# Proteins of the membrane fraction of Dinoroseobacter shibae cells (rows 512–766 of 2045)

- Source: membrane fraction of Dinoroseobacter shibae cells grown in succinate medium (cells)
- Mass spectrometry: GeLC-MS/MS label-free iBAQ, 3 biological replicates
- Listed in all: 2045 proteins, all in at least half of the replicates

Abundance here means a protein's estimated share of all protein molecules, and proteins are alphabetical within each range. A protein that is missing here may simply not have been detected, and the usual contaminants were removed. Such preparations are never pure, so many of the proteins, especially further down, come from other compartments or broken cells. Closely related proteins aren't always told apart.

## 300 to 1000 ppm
gene_or_accession	description
Dshi_0034	ATP-dependent protease La (LON) domain protein[Dinoroseobacter shibae DFL-12 DSM 16493]
Dshi_0360	DUF3035 domain-containing protein
Dshi_0596	2-isopropylmalate synthase[Dinoroseobacter shibae DFL-12 DSM 16493]
Dshi_0765	transcriptional regulator[Dinoroseobacter shibae DFL-12 DSM 16493]
Dshi_0884	oligopeptide/dipeptide ABC transporter[Dinoroseobacter shibae DFL-12 DSM 16493]
Dshi_0885	oligopeptide/dipeptide ABC transporter[Dinoroseobacter shibae DFL-12 DSM 16493]
Dshi_1122	tetratricopeptide region[Dinoroseobacter shibae DFL-12 DSM 16493]
Dshi_1262	acriflavin resistance protein[Dinoroseobacter shibae DFL-12 DSM 16493]
Dshi_1518	Inner-membrane translocator
Dshi_1535	phosphate transport system permease protein[Dinoroseobacter shibae DFL-12 DSM 16493]
Dshi_1619	L,D-TPase catalytic domain-containing protein
Dshi_1625	Yip1 domain-containing protein
Dshi_1749	Putative glutamate--cysteine ligase 2
Dshi_1785	vitamin B12-dependent ribonucleotide reductase[Dinoroseobacter shibae DFL-12 DSM 16493]
Dshi_1962	putative modular PKS system[Dinoroseobacter shibae DFL-12 DSM 16493]
Dshi_2014	sn-glycerol-3-phosphate-binding periplasmic[Dinoroseobacter shibae DFL-12 DSM 16493]
Dshi_2216	Uncharacterized protein
Dshi_2229	putative transcriptional regulator[Dinoroseobacter shibae DFL-12 DSM 16493]
Dshi_2319	putative quinone oxidoreductase[Dinoroseobacter shibae DFL-12 DSM 16493]
Dshi_2752	TRAP dicarboxylate transporter[Dinoroseobacter shibae DFL-12 DSM 16493]
Dshi_3452	UPF0093 membrane protein[Dinoroseobacter shibae DFL-12 DSM 16493]
Dshi_3457	chromosome partitioning protein ParA[Dinoroseobacter shibae DFL-12 DSM 16493]
Dshi_3458	chromosome partitioning protein parB[Dinoroseobacter shibae DFL-12 DSM 16493]
Dshi_3498	Protoheme ferro-lyase ferrochelatase[Dinoroseobacter shibae DFL-12 DSM 16493]
Dshi_3530	bacteriochlorophyll/chlorophyll synthetase[Dinoroseobacter shibae DFL-12 DSM 16493]
Dshi_3555	Sodium symporter small subunit domain-containing protein
Dshi_4023	replication protein A[Dinoroseobacter shibae DFL-12 DSM 16493]
groES	Co-chaperonin GroES
mutS	DNA mismatch repair protein MutS
nuoB	NADH-quinone oxidoreductase subunit B
pyrE	Orotate phosphoribosyltransferase
rpsO	Small ribosomal subunit protein uS15

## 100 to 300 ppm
gene_or_accession	name
alaS	Alanine--tRNA ligase
bchN	Light-independent protochlorophyllide reductase subunit N
dapD	2,3,4,5-tetrahydropyridine-2,6-dicarboxylate N-succinyltransferase
Dshi_0013	GCN5-related N-acetyltransferase[Dinoroseobacter shibae DFL-12 DSM 16493]
Dshi_0022	DUF3011 domain-containing protein
Dshi_0061	amidase[Dinoroseobacter shibae DFL-12 DSM 16493]
Dshi_0066	dehydrogenase/reductase[Dinoroseobacter shibae DFL-12 DSM 16493]
Dshi_0073	anti-sigma-factor antagonist[Dinoroseobacter shibae DFL-12 DSM 16493]
Dshi_0079	lipid A biosynthesis acyltransferase[Dinoroseobacter shibae DFL-12 DSM 16493]
Dshi_0112	AFG1-family ATPase[Dinoroseobacter shibae DFL-12 DSM 16493]
Dshi_0123	transcriptional regulator[Dinoroseobacter shibae DFL-12 DSM 16493]
Dshi_0132	folylpolyglutamate synthase[Dinoroseobacter shibae DFL-12 DSM 16493]
Dshi_0142	penicillin-binding protein[Dinoroseobacter shibae DFL-12 DSM 16493]
Dshi_0145	amino-acid aminotransferase[Dinoroseobacter shibae DFL-12 DSM 16493]
Dshi_0146	3-mercaptopyruvate sulfurtransferase[Dinoroseobacter shibae DFL-12 DSM 16493]
Dshi_0165	cobalamin biosynthesis protein CobD[Dinoroseobacter shibae DFL-12 DSM 16493]
Dshi_0173	decarboxylating precorrin-6Y[Dinoroseobacter shibae DFL-12 DSM 16493]
Dshi_0206	Phospholipid/glycerol acyltransferase domain-containing protein
Dshi_0211	integral membrane sensor signal transduction[Dinoroseobacter shibae DFL-12 DSM 16493]
Dshi_0220	putative oxidoreductase NAD-/NADP-dependent[Dinoroseobacter shibae DFL-12 DSM 16493]
Dshi_0222	Lipoprotein
Dshi_0307	30S ribosomal protein S13[Dinoroseobacter shibae DFL-12 DSM 16493]
Dshi_0319	glutamate/glutamine/aspartate/asparagine ABC[Dinoroseobacter shibae DFL-12 DSM 16493]
Dshi_0326	GTP-binding protein[Dinoroseobacter shibae DFL-12 DSM 16493]
Dshi_0329	diguanylate cyclase/phosphodiesterase[Dinoroseobacter shibae DFL-12 DSM 16493]
Dshi_0335	putative mercuric reductase MerA[Dinoroseobacter shibae DFL-12 DSM 16493]
Dshi_0362	peptidase M16 protein[Dinoroseobacter shibae DFL-12 DSM 16493]
Dshi_0388	ribose import ATP-binding protein rbsA[Dinoroseobacter shibae DFL-12 DSM 16493]
Dshi_0421	phospholipase D/Transphosphatidylase[Dinoroseobacter shibae DFL-12 DSM 16493]
Dshi_0472	Uncharacterized protein
Dshi_0476	quinoprotein glucose dehydrogenase[Dinoroseobacter shibae DFL-12 DSM 16493]
Dshi_0543	Na+/Pi-cotransporter[Dinoroseobacter shibae DFL-12 DSM 16493]
Dshi_0560	ABC-type cobalamin/Fe3+-siderophores transport[Dinoroseobacter shibae DFL-12 DSM 16493]
Dshi_0566	Twin-arginine translocation pathway signal
Dshi_0594	rod shape-determining protein MreC[Dinoroseobacter shibae DFL-12 DSM 16493]
Dshi_0600	MORN repeat-containing protein[Dinoroseobacter shibae DFL-12 DSM 16493]
Dshi_0617	chaperone protein clpB[Dinoroseobacter shibae DFL-12 DSM 16493]
Dshi_0628	basic organic compound ABC-transporter[Dinoroseobacter shibae DFL-12 DSM 16493]
Dshi_0638	ABC-A-subfamily transporter[Dinoroseobacter shibae DFL-12 DSM 16493]
Dshi_0640	peptidase S49[Dinoroseobacter shibae DFL-12 DSM 16493]
Dshi_0643	short-chain dehydrogenase/reductase SDR[Dinoroseobacter shibae DFL-12 DSM 16493]
Dshi_0649	Nucleoid-associated protein Dshi_0649
Dshi_0656	ABC peptide transporter[Dinoroseobacter shibae DFL-12 DSM 16493]
Dshi_0660	transcriptional regulator[Dinoroseobacter shibae DFL-12 DSM 16493]
Dshi_0666	nitrogen fixation protein fixH[Dinoroseobacter shibae DFL-12 DSM 16493]
Dshi_0680	phosphoribosylaminoimidazole carboxylase[Dinoroseobacter shibae DFL-12 DSM 16493]
Dshi_0681	phosphoribosylaminoimidazole carboxylase[Dinoroseobacter shibae DFL-12 DSM 16493]
Dshi_0714	protein of unknown function DUF6 transmembrane[Dinoroseobacter shibae DFL-12 DSM 16493]
Dshi_0723	carbamoyl-phosphate synthase L chain[Dinoroseobacter shibae DFL-12 DSM 16493]
Dshi_0753	high-affinity nickel-transporter[Dinoroseobacter shibae DFL-12 DSM 16493]
Dshi_0768	thymidylate synthase[Dinoroseobacter shibae DFL-12 DSM 16493]
Dshi_0832	Peptidase M48 Ste24p
Dshi_0847	dihydroorotate oxidase[Dinoroseobacter shibae DFL-12 DSM 16493]
Dshi_0862	extracellular ligand-binding receptor[Dinoroseobacter shibae DFL-12 DSM 16493]
Dshi_0878	Uncharacterized protein
Dshi_0894	peptidoglycan-binding domain 1 protein[Dinoroseobacter shibae DFL-12 DSM 16493]
Dshi_0910	UBA/THIF-type NAD/FAD binding protein[Dinoroseobacter shibae DFL-12 DSM 16493]
Dshi_0948	L-lactate dehydrogenase[Dinoroseobacter shibae DFL-12 DSM 16493]
Dshi_0979	histidinol dehydrogenase[Dinoroseobacter shibae DFL-12 DSM 16493]
Dshi_1010	beta-hydroxyacyl-(acyl-carrier-protein)[Dinoroseobacter shibae DFL-12 DSM 16493]
Dshi_1025	ribosomal protein S1[Dinoroseobacter shibae DFL-12 DSM 16493]
Dshi_1081	two component[Dinoroseobacter shibae DFL-12 DSM 16493]
Dshi_1107	Pol-Pal system-associated acyl-CoA thioesterase[Dinoroseobacter shibae DFL-12 DSM 16493]
Dshi_1127	response regulator receiver protein[Dinoroseobacter shibae DFL-12 DSM 16493]
Dshi_1134	3-oxoacid CoA-transferase, B subunit[Dinoroseobacter shibae DFL-12 DSM 16493]
Dshi_1171	penicillin-binding protein[Dinoroseobacter shibae DFL-12 DSM 16493]
Dshi_1190	permease YjgP/YjgQ family protein[Dinoroseobacter shibae DFL-12 DSM 16493]
Dshi_1199	inositol-phosphate phosphatase[Dinoroseobacter shibae DFL-12 DSM 16493]
Dshi_1293	glucosamine--fructose-6-phosphate[Dinoroseobacter shibae DFL-12 DSM 16493]
Dshi_1320	NADH-quinone oxidoreductase[Dinoroseobacter shibae DFL-12 DSM 16493]
Dshi_1324	NADH-ubiquinone/plastoquinone oxidoreductase[Dinoroseobacter shibae DFL-12 DSM 16493]
Dshi_1346	protein of unknown function DUF815[Dinoroseobacter shibae DFL-12 DSM 16493]
Dshi_1374	NMT1/THI5 like domain protein[Dinoroseobacter shibae DFL-12 DSM 16493]
Dshi_1390	NADH:ubiquinone oxidoreductase 17.2 kD subunit[Dinoroseobacter shibae DFL-12 DSM 16493]
Dshi_1420	Uncharacterized protein
Dshi_1459	DUF2059 domain-containing protein
Dshi_1493	uridylate kinase[Dinoroseobacter shibae DFL-12 DSM 16493]
Dshi_1533	periplasmic binding protein[Dinoroseobacter shibae DFL-12 DSM 16493]
Dshi_1536	phosphate import ATP-binding protein[Dinoroseobacter shibae DFL-12 DSM 16493]
Dshi_1559	major facilitator superfamily transporter[Dinoroseobacter shibae DFL-12 DSM 16493]
Dshi_1563	delta-aminolevulinic acid dehydratase[Dinoroseobacter shibae DFL-12 DSM 16493]
Dshi_1569	Trk system potassium uptake protein[Dinoroseobacter shibae DFL-12 DSM 16493]
Dshi_1571	Lipoprotein
Dshi_1575	nitrogen regulation protein[Dinoroseobacter shibae DFL-12 DSM 16493]
Dshi_1588	DUF218 domain-containing protein
Dshi_1608	3-dehydroquinate synthase[Dinoroseobacter shibae DFL-12 DSM 16493]
Dshi_1666	putative flavohemoglobin[Dinoroseobacter shibae DFL-12 DSM 16493]
Dshi_1695	Phytoene synthase
Dshi_1696	alpha-IPM synthetase/homocitrate synthase family[Dinoroseobacter shibae DFL-12 DSM 16493]
Dshi_1727	SPOR domain-containing protein
Dshi_1740	glyceraldehyde-3-phosphate dehydrogenase[Dinoroseobacter shibae DFL-12 DSM 16493]
Dshi_1742	glyceraldehyde-3-phosphate dehydrogenase 1[Dinoroseobacter shibae DFL-12 DSM 16493]
Dshi_1762	putative indolepyruvate oxidoreductase[Dinoroseobacter shibae DFL-12 DSM 16493]
Dshi_1765	putative multidrug export ATP-binding/permease[Dinoroseobacter shibae DFL-12 DSM 16493]
Dshi_1781	acetolactate synthase isozyme 3 small subunit[Dinoroseobacter shibae DFL-12 DSM 16493]
Dshi_1800	indole-3-glycerol phosphate synthase[Dinoroseobacter shibae DFL-12 DSM 16493]
Dshi_1808	putative sodium:alanine symporter family[Dinoroseobacter shibae DFL-12 DSM 16493]
Dshi_1818	Uncharacterized protein
Dshi_1838	putative nitrogen regulation protein PII[Dinoroseobacter shibae DFL-12 DSM 16493]
Dshi_1842	adenylosuccinate lyase[Dinoroseobacter shibae DFL-12 DSM 16493]
Dshi_1863	seryl-tRNA synthetase[Dinoroseobacter shibae DFL-12 DSM 16493]
Dshi_1881	ATP-dependent transcriptional regulator
Dshi_1919	Protein NO VEIN C-terminal domain-containing protein
Dshi_1939	putative ABC transporter permease protein[Dinoroseobacter shibae DFL-12 DSM 16493]
Dshi_1944	putative methyltransferase[Dinoroseobacter shibae DFL-12 DSM 16493]
Dshi_1950	Sulfotransferase domain-containing protein
Dshi_1960	phosphodiesterase/nucleotide pyrophosphatase[Dinoroseobacter shibae DFL-12 DSM 16493]
Dshi_1964	FkbH like protein
Dshi_2017	sn-glycerol-3-phosphate import ATP-binding[Dinoroseobacter shibae DFL-12 DSM 16493]
Dshi_2019	putative glutamate synthase
Dshi_2020	phosphoglucomutase[Dinoroseobacter shibae DFL-12 DSM 16493]
Dshi_2022	Tat pathway signal sequence domain protein
Dshi_2062	phosphoenolpyruvate-protein phosphotransferase[Dinoroseobacter shibae DFL-12 DSM 16493]
Dshi_2080	5,10-methylenetetrahydrofolate reductase[Dinoroseobacter shibae DFL-12 DSM 16493]
Dshi_2087	valyl-tRNA synthetase[Dinoroseobacter shibae DFL-12 DSM 16493]
Dshi_2088	putative histidinol aminotransferase[Dinoroseobacter shibae DFL-12 DSM 16493]
Dshi_2099	putative Protein-L-isoaspartate[Dinoroseobacter shibae DFL-12 DSM 16493]
Dshi_2129	putative DNA repair protein RadA[Dinoroseobacter shibae DFL-12 DSM 16493]
Dshi_2221	putative amino acid ABC transporter[Dinoroseobacter shibae DFL-12 DSM 16493]
Dshi_2228	putative aminotransferase[Dinoroseobacter shibae DFL-12 DSM 16493]
Dshi_2290	Uncharacterized protein
Dshi_2295	putative amidohydrolase[Dinoroseobacter shibae DFL-12 DSM 16493]
Dshi_2340	ribonuclease[Dinoroseobacter shibae DFL-12 DSM 16493]
Dshi_2356	AAA+ ATPase domain-containing protein
Dshi_2367	Uncharacterized protein
Dshi_2384	Integral membrane protein
Dshi_2405	Peptidoglycan binding-like domain-containing protein
Dshi_2442	NADP-dependent fatty aldehyde dehydrogenase[Dinoroseobacter shibae DFL-12 DSM 16493]
Dshi_2567	multi-sensor signal transduction histidine[Dinoroseobacter shibae DFL-12 DSM 16493]
Dshi_2609	RNA polymerase[Dinoroseobacter shibae DFL-12 DSM 16493]
Dshi_2648	Pyrroline-5-carboxylate reductase
Dshi_2664	Leucine-binding protein domain-containing protein
Dshi_2670	ABC transporter[Dinoroseobacter shibae DFL-12 DSM 16493]
Dshi_2671	SsuA/THI5-like domain-containing protein
Dshi_2728	phosphoribosylamine--glycine ligase[Dinoroseobacter shibae DFL-12 DSM 16493]
Dshi_2746	Uncharacterized protein
Dshi_2766	Uncharacterized transporter
Dshi_2772	SCP domain-containing protein
Dshi_2776	putative alcohol dehydrogenase[Dinoroseobacter shibae DFL-12 DSM 16493]
Dshi_2795	RRN7-type domain-containing protein
Dshi_2806	putative sulfur oxidation protein[Dinoroseobacter shibae DFL-12 DSM 16493]
Dshi_2829	glutathione synthetase[Dinoroseobacter shibae DFL-12 DSM 16493]
Dshi_2839	Scaffold protein Nfu/NifU N-terminal domain-containing protein
Dshi_2846	inner-membrane translocator[Dinoroseobacter shibae DFL-12 DSM 16493]
Dshi_2863	Glycosyltransferase
Dshi_2883	2-oxoglutarate dehydrogenase E1 component[Dinoroseobacter shibae DFL-12 DSM 16493]
Dshi_2884	dihydrolipoyllysine-residue succinyltransferase[Dinoroseobacter shibae DFL-12 DSM 16493]
Dshi_2891	short chain dehydrogenase/reductase[Dinoroseobacter shibae DFL-12 DSM 16493]
Dshi_2894	Glycolate oxidase iron-sulfur subunit
Dshi_2903	Glutamine amidotransferase domain-containing protein
Dshi_2904	Double-transmembrane region domain protein
Dshi_2924	pyrophosphate phospho-hydrolase[Dinoroseobacter shibae DFL-12 DSM 16493]
Dshi_2945	arogenate dehydrogenase[Dinoroseobacter shibae DFL-12 DSM 16493]
Dshi_2971	Aspartyl-trna synthetase
Dshi_2998	putative mechanosensitive ion channel[Dinoroseobacter shibae DFL-12 DSM 16493]
Dshi_3023	endonuclease III[Dinoroseobacter shibae DFL-12 DSM 16493]
Dshi_3056	ABC transporter related[Dinoroseobacter shibae DFL-12 DSM 16493]
Dshi_3057	MJ0042 family finger-like protein[Dinoroseobacter shibae DFL-12 DSM 16493]
Dshi_3080	efflux transporter[Dinoroseobacter shibae DFL-12 DSM 16493]
Dshi_3092	DUF304 domain-containing protein
Dshi_3108	putative protein-disulfide isomerase[Dinoroseobacter shibae DFL-12 DSM 16493]
Dshi_3113	putative MoxR-like ATPase[Dinoroseobacter shibae DFL-12 DSM 16493]
Dshi_3161	cytochrome c-type protein NapC[Dinoroseobacter shibae DFL-12 DSM 16493]
Dshi_3209	SMODS and SLOG-associating 2TM effector domain-containing protein
Dshi_3218	CRISPR-associated protein Cas5 family[Dinoroseobacter shibae DFL-12 DSM 16493]
Dshi_3242	protein of unknown function DUF404[Dinoroseobacter shibae DFL-12 DSM 16493]
Dshi_3243	protein of unknown function DUF403[Dinoroseobacter shibae DFL-12 DSM 16493]
Dshi_3244	putative transglutaminase-like superfamily[Dinoroseobacter shibae DFL-12 DSM 16493]
Dshi_3254	flagellar basal body L-ring protein[Dinoroseobacter shibae DFL-12 DSM 16493]
Dshi_3273	Lipid A biosynthesis acyltransferase
Dshi_3309	monofunctional biosynthetic peptidoglycan[Dinoroseobacter shibae DFL-12 DSM 16493]
Dshi_3359	flagellum biosynthesis repressor protein FlbT[Dinoroseobacter shibae DFL-12 DSM 16493]
Dshi_3407	thiol:disulfide interchange protein DsbD[Dinoroseobacter shibae DFL-12 DSM 16493]
Dshi_3439	thioredoxin[Dinoroseobacter shibae DFL-12 DSM 16493]
Dshi_3464	heat-inducible transcription repressor HrcA[Dinoroseobacter shibae DFL-12 DSM 16493]
Dshi_3493	voltage-gated sodium channel[Dinoroseobacter shibae DFL-12 DSM 16493]
Dshi_3496	ErfK/YbiS/YcfS/YnhG family protein[Dinoroseobacter shibae DFL-12 DSM 16493]
Dshi_3504	magnesium-chelatase 30 kDa subunit[Dinoroseobacter shibae DFL-12 DSM 16493]
Dshi_3516	2-desacetyl-2-hydroxyethyl[Dinoroseobacter shibae DFL-12 DSM 16493]
Dshi_3517	bacteriachlorophyllide reductase iron protein[Dinoroseobacter shibae DFL-12 DSM 16493]
Dshi_3518	bacteriachlorophyllide reductase iron protein[Dinoroseobacter shibae DFL-12 DSM 16493]
Dshi_3531	transcriptional regulator PpsR[Dinoroseobacter shibae DFL-12 DSM 16493]
Dshi_3551	proline iminopeptidase[Dinoroseobacter shibae DFL-12 DSM 16493]
Dshi_3585	ATPase[Dinoroseobacter shibae DFL-12 DSM 16493]
Dshi_3587	Lipopolysaccharide export system protein LptC
Dshi_3605	Uncharacterized protein
Dshi_3745	replication protein A[Dinoroseobacter shibae DFL-12 DSM 16493]
Dshi_3781	ErfK/YbiS/YcfS/YnhG family protein[Dinoroseobacter shibae DFL-12 DSM 16493]
Dshi_3794	inner-membrane translocator[Dinoroseobacter shibae DFL-12 DSM 16493]
Dshi_3805	NADH dehydrogenase (quinone)[Dinoroseobacter shibae DFL-12 DSM 16493]
Dshi_3872	hemolysin-type calcium-binding repeat protein[Dinoroseobacter shibae DFL-12 DSM 16493]
Dshi_3975	type IV secretory pathway VirB3 family protein[Dinoroseobacter shibae DFL-12 DSM 16493]
Dshi_4022	replication protein B[Dinoroseobacter shibae DFL-12 DSM 16493]
Dshi_4067	Transcription factor LuxR-like autoinducer-binding domain-containing protein
Dshi_4121	glycosyl transferase family 2[Dinoroseobacter shibae DFL-12 DSM 16493]
Dshi_4136	polysaccharide pyruvyl transferase[Dinoroseobacter shibae DFL-12 DSM 16493]
Dshi_4141	methyltransferase[Dinoroseobacter shibae DFL-12 DSM 16493]
Dshi_4142	GDP-L-fucose synthetase[Dinoroseobacter shibae DFL-12 DSM 16493]
Dshi_4165	NMT1/THI5 like domain protein[Dinoroseobacter shibae DFL-12 DSM 16493]
fabH	Beta-ketoacyl-[acyl-carrier-protein] synthase III
gatA	Glutamyl-tRNA(Gln) amidotransferase subunit A
glmM	Phosphoglucosamine mutase
glmU	Bifunctional protein GlmU
glyS	Glycine--tRNA ligase beta subunit
hemE	Uroporphyrinogen decarboxylase
leuC	3-isopropylmalate dehydratase large subunit
moaA	GTP 3',8-cyclase
ndk	Nucleoside diphosphate kinase
pcm	Protein-L-isoaspartate O-methyltransferase
plsX	Phosphate acyltransferase
proB	Glutamate 5-kinase
proS	Proline--tRNA ligase
pyrG	CTP synthase
rplA	Large ribosomal subunit protein uL1
rplX	Large ribosomal subunit protein uL24
rpmD	Large ribosomal subunit protein uL30
rpsG	Small ribosomal subunit protein uS7
rpsP	Small ribosomal subunit protein bS16
rpsS	Small ribosomal subunit protein uS19
rsmG	Ribosomal RNA small subunit methyltransferase G
thrS	Threonine--tRNA ligase
tsf	Elongation factor Ts
tyrS	Tyrosine--tRNA ligase